# npp-22, Nucleoporin ndc-1, Caenorhabditis elegans

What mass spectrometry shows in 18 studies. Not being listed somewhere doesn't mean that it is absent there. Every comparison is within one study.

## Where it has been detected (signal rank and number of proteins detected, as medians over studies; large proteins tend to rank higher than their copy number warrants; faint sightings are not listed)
whole animal | no. 2000 of 5500 (2 studies, 1800 to 2200)
gonad | no. 1400 of 2500 (1 study)
whole body | no. 2600 of 5200 (6 studies, 1800 to 3200)
whole organism | no. 2200 of 3700 (4 studies, 200 to 2300)
L4 larva | no. 3000 of 6000 (1 study)
young adult | no. 3000 of 5200 (2 studies, 2900 to 3100)

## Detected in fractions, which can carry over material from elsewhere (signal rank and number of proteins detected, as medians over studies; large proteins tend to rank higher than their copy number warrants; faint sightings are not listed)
whole animal, insoluble fraction | no. 1000 of 3900 (1 study)

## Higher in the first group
whole adult C. elegans worms; day 15 vs day 1 of adulthood, wild type: 2-fold (n=4)

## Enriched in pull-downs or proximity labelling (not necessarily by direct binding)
TurboID proximity-labelling pull-downs from adult Caenorhabditis elegans; TurboID::PRG-1 pull-down vs TurboID::PIE-1 3'UTR control: 4.8-fold (n=3)
streptavidin pull-downs from whole-worm lysates of Caenorhabditis elegans; SUTU-7::TurboID pull-down vs rab-3 promoter TurboID control pull-down: 61-fold (n=3)

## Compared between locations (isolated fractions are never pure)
Caenorhabditis elegans; gonad vs intestine, tissue pooled from five worms: quantified only in gonad, 5 worms (n=4)